Leydig cell tumor 10 kDa protein homolog (D8Ertd738e), Mus musculus [Q8R1F0]

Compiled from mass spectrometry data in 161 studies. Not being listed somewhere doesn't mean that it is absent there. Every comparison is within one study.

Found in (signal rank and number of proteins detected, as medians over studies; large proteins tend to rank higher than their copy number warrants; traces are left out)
CLU177 cells [#680 of 4100 (1 study)]
mast cells [#890 of 6600 (1 study)]
T cells [#1100 of 6100 (3 studies, 1100 to 2600)]
leukemia stem cells [#1200 of 6100 (2 studies, 1100 to 1300)]
blood basophils [#980 of 3700 (1 study)]
spinal cord stem cell cultures [#1100 of 4900 (1 study)]
spermatocytes [#1400 of 7000 (1 study)]
B cells [#1200 of 4700 (2 studies, 420 to 1900)]
femur [#1500 of 6200 (1 study)]
BMA3.1A7 cells [#1400 of 5500 (1 study)]
spermatogonia [#1800 of 7300 (1 study)]
bone marrow inflammatory monocytes [#1800 of 6700 (1 study)]
pancreatic cancer cells [#1800 of 7100 (1 study)]
muscle stem cells [#1700 of 5900 (2 studies, 810 to 2600)]
pelvis [#1800 of 6100 (1 study)]
B16-F10 cells [#2100 of 7400 (1 study)]
CD4+ T cells [#2100 of 7100 (7 studies, 780 to 3400)]
J774A.1 cells [#1900 of 5900 (1 study)]
hematopoietic progenitor cells [#2000 of 6600 (1 study)]
cultured microglia [#2300 of 7000 (1 study)]
forearm bone [#2200 of 6400 (1 study)]
NIH-3T3 cells [#2300 of 6800 (2 studies, 1000 to 3500)]
microglia [#2300 of 7000 (5 studies, 480 to 2900)]
heart left ventricle [#2000 of 5100 (1 study)]
Hoxb8-FL cells [#1400 of 2600 (1 study)]
lung [#2500 of 7100 (6 studies, 1400 to 5400)]
MutuDC cells [#2100 of 5200 (1 study)]
bone marrow monocytes [#1900 of 4100 (1 study)]
lung neutrophils [#1800 of 3800 (1 study)]
pancreas [#2500 of 7000 (3 studies, 260 to 4700)]
aorta [#2100 of 4800 (1 study)]
peritoneal exudate cells [#2100 of 4700 (1 study)]
heart [#2000 of 4200 (5 studies, 1600 to 3300)]
spleen B cells [#2400 of 5900 (2 studies, 2200 to 2700)]
ileum [#2500 of 6100 (1 study)]
BV-2 cells [#2500 of 6200 (3 studies, 2000 to 3500)]
CGR8 cells [#2500 of 6000 (1 study)]
embryonic fibroblasts [#2700 of 6900 (7 studies, 1900 to 4200)]
spleen [#3000 of 8100 (5 studies, 1300 to 5400)]
Neuro-2a cells [#2800 of 7200 (2 studies, 920 to 4700)]
immortalized bone marrow-derived macrophages [#2600 of 5700 (2 studies, 2500 to 2600)]
round spermatids [#2900 of 7000 (1 study)]
marginal zone B cells [#2500 of 4900 (1 study)]
neural retina [#2600 of 5300 (1 study)]
splenic marginal zone B cells [#2500 of 4900 (1 study)]
natural killer cells [#2400 of 4600 (2 studies, 2300 to 2500)]
forebrain [#3100 of 7600 (1 study)]
blood progenitor cells [#3300 of 8300 (1 study)]
GT1-7 cells [#2200 of 3700 (1 study)]
spinal cord macrophages [#3300 of 8400 (1 study)]
RAW264.7 cells [#2900 of 6200 (1 study)]
pluripotent stem cells [#3100 of 7000 (1 study)]
KPK cells [#2200 of 3700 (1 study)]
KP-1 cells [#2200 of 3600 (1 study)]
skeletal muscle [#2100 of 3200 (1 study)]
proximal colon [#3000 of 5900 (1 study)]
lymph node T cells [#3300 of 7000 (1 study)]
glomerular endothelial cells [#2500 of 4000 (1 study)]
muscle-tendon junction [#2300 of 3400 (1 study)]
embryo [#3000 of 5700 (1 study)]
bone marrow neutrophils [#2500 of 3800 (2 studies, 2100 to 2900)]
embryonic stem cells [#3000 of 5500 (12 studies, middle half 2000 to 3300)]
CD8+ T cells [#3400 of 6800 (10 studies, middle half 1900 to 3800)]
bone marrow-derived macrophages [#3300 of 6200 (3 studies, 1300 to 4000)]
posterior presomitic mesoderm [#3600 of 7400 (1 study)]
anterior presomitic mesoderm [#3600 of 7500 (1 study)]
liver [#3200 of 5800 (14 studies, middle half 1900 to 3700)]
somites [#3700 of 7500 (1 study)]
Th17 cells [#3400 of 6000 (1 study)]
epididymal white adipose tissue [#3100 of 4800 (1 study)]
right ventricle [#3200 of 5100 (1 study)]
gastruloids [#3300 of 5500 (1 study)]
liver sinusoidal endothelial cells [#3700 of 6500 (1 study)]
glomerulus [#3300 of 5300 (2 studies, 2700 to 4000)]
Ba/F3 cells [#3500 of 5700 (1 study)]
LLC cells [#3400 of 5500 (1 study)]
brown adipose tissue [#4200 of 7900 (1 study)]
brain [#4300 of 8300 (5 studies, 3700 to 6700)]
right atrium [#3500 of 5500 (1 study)]
left atrium [#3500 of 5500 (1 study)]
Th2 cells [#4100 of 7100 (1 study)]
soleus muscle [#3300 of 4800 (1 study)]
IMG microglial cells [#4300 of 7700 (2 studies, 4000 to 4500)]
distal colon [#3800 of 6000 (1 study)]
blood myeloid cells [#3900 of 6000 (1 study)]
colon epithelial cells [#4400 of 7300 (2 studies, 4300 to 4600)]
spinal cord [#4400 of 6900 (1 study)]
visceral adipose tissue [#5000 of 8700 (1 study)]
cortical neurons [#5400 of 8600 (1 study)]
thoracic aorta [#5200 of 7900 (1 study)]
kidney glomerulus [#6000 of 8800 (1 study)]
cerebral cortex [#6000 of 8600 (1 study)]
primary neurons [#6300 of 9200 (1 study)]

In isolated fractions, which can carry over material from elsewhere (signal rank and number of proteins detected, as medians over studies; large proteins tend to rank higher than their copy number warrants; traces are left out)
embryonic stem cells, chromatin [#1100 of 7900 (1 study)]
kidney, nuclear extract [#1400 of 7200 (1 study)]
lung, nuclear extract [#1500 of 7400 (1 study)]
liver, nuclear extract [#1600 of 6500 (1 study)]
pluripotent stem cells, chromatin [#1500 of 5600 (1 study)]

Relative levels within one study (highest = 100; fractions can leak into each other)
right ventricle 100, right atrium 74, left atrium 56, left ventricle 23
blastocyst 100, morula 51, 8-cell embryo 43, 4-cell embryo 16
microglia 100, cultured microglia 9, BV-2 cells 6

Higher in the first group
PD184352 (2 uM) vs no inhibitor, both GP33-stimulated for 24 h, in CD8 T cells sorted from lymph nodes of P14 TCR-transgenic mice after in vitro peptide stimulation: 1.5x (n=3)
48 h of epiblast-like cell induction vs untreated, in mouse embryonic stem cells (E14TG2a) differentiated towards epiblast-like cells: 2x (n=4)
epiblast-like cells (48 h differentiation) vs naive embryonic stem cells, both wild type, in epiblast-like cells differentiated for 48 h from mouse J1 embryonic stem cells vs naive mouse J1 embryonic stem cells cultured in 2i/LIF: 1.9x (n=3)
48 h vs 0 h, in mouse embryonic stem cell-derived gastruloids: 1.8x (n=3)
72 h vs 0 h, in mouse embryonic stem cell-derived gastruloids: 1.9x (n=3)
96 h vs 0 h, in mouse embryonic stem cell-derived gastruloids: 1.6x (n=3)
120 h vs 0 h, in mouse embryonic stem cell-derived gastruloids: 1.7x (n=3)
Ndufs4 knockout vs non-targeting control, in allograft tumors of mouse melanoma cells grown in C57BL/6 mice: 2x (n=4)

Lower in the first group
quizartinib (24 h) vs untreated, in mouse Ba/F3 cells expressing FLT3-ITD with the insertion in the juxtamembrane domain: 1.8x (n=4)
Compound 27 Elovl1 inhibitor (7 days) vs vehicle, in membrane fraction of bone marrow cells from INR leukemic mice co-cultured with bone marrow endothelial cells: 1.5x (n=3)
CD3/CD28 stimulation for 48 h vs not stimulated, Foxk1 knockout, in CD8+ T cells from wild-type mice: 2.3x (n=4)
wild-type C. rodentium-attached cells (6 dpi) vs uninfected, in EpCAM+ colonic epithelial cells sorted from distal colon of C57BL/6 mice: 2x (n=3)
CRM12 C. rodentium-attached cells (6 dpi) vs uninfected, in EpCAM+ colonic epithelial cells sorted from distal colon of C57BL/6 mice: 1.8x (n=3)
C. rodentium-attached vs non-attached cells, wild-type infection at 6 dpi, in EpCAM+ colonic epithelial cells sorted from distal colon of C57BL/6 mice: 1.8x (n=3)
C. rodentium-attached vs non-attached cells, CRM12 infection at 6 dpi, in EpCAM+ colonic epithelial cells sorted from distal colon of C57BL/6 mice: 1.6x (n=3)
cycloheximide vs none, during 4.5 h anti-CD3 restimulation, Usp30 knockout, in in vitro activated cytotoxic T lymphocytes from mouse, maintained in IL-2: 1.8x (n=4)
Mycobacterium tuberculosis infection (MOI 5, 24 h) vs uninfected, in J774.2 mouse macrophage cells: 1.7x (n=3)
ethanol vs untreated, in wild-type cells, in mouse kidney medullary (KM) cells: quantified only in WT untreated (n=3)
postnatal day 1 vs embryonic day 15.5, wild type, in whole lenses of postnatal day 1 C57BL/6J mice vs whole lenses of embryonic day 15.5 C57BL/6J mice: 1.6x (n=3)
Cideb ASO vs control ASO, both on CDAHFD, in liver of mice fed a choline-deficient, L-amino acid-defined, high-fat diet: 2.2x (n=6)
hepatocyte Tsc1 knockout with RagA GTP vs wild type, in livers of adult female mice after 24 h fasting: 1.5x (n=4)
32 °C vs 37 °C, both in 350 mOsm/l medium, in quiescent primary lung fibroblasts from mice, grown to confluence in culture: 1.9x (n=2)
poly(I:C) (10 µg/ml, 24 h) vs untrained, in macrophages differentiated in culture from mouse Hoxb8 progenitors with M-CSF: 1.7x (n=4)
IgE, IL-4 and IL-33 vs untreated, in cultured primary mouse mast cells: 1.8x (n=4)
24 h 2D culture of primary hepatocytes vs whole liver, in primary hepatocytes isolated from liver of adult male C57BL/6NTac mice and 2D-cultured vs liver of adult male C57BL/6NTac mice: quantified only in Liver (n=8)
treated vs untreated, in proximal colon of mice: 2.2x (n=8)
Pkp2 conditional knockout vs control, in right ventricle of mice: 1.4x (n=5)
cold (5 °C) vs thermoneutral (30 °C), 3 weeks, in subcutaneous white adipose tissue of male C57BL/6J mice: 1.9x (n=5)
hypoxia vs normoxia, wild type, in murine T cells: 2.2x (n=4)

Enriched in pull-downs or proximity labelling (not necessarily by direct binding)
Klf2 pull-down vs control pull-down, in nuclear extracts of mouse embryonic stem cells incubated with beads: quantified only in Klf2 pull-down (n=2, technical repeats)
flow-sorted mitotic chromosomes vs mitotic lysate pellet, in mitotic lysate pellet of metaphase-arrested mouse E14Tg2a embryonic stem cells: 4.2x (n=3)
FLAG-MTFP1 pull-down vs wild-type control pull-down, in anti-FLAG co-immunoprecipitates from liver mitochondria of mice: quantified only in FLAG-MTFP1 IP (n=5)
double-stranded ISD vs single-stranded ISD DNA, in nucleic acid affinity pull-downs from lysates of mouse RAW 264.7 macrophages: 3x (n=4)

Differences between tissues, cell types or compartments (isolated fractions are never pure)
kidney vs brain, in Mus musculus: 1.3x higher (n=2)
lung vs liver, ZT10, in Mus musculus nuclear extract: 2.4x higher (n=3)